## SERPINF2 (Alpha-2-plasmin inhibitor), Oryctolagus cuniculus

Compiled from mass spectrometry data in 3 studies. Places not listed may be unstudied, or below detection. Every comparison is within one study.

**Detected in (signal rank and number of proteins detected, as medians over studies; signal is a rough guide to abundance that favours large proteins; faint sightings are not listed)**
- seminal plasma | #85 of 460 (1 study)
- heart left ventricle | #1000 of 4300 (1 study)

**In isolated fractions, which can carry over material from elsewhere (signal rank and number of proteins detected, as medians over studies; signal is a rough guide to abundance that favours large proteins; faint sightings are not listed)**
- blood serum, depleted of abundant proteins | #40 of 310 (1 study)
- blood serum, depleted of abundant proteins (Oryctolagus cuniculus with Schistosoma japonicum) | #45 of 280 (1 study)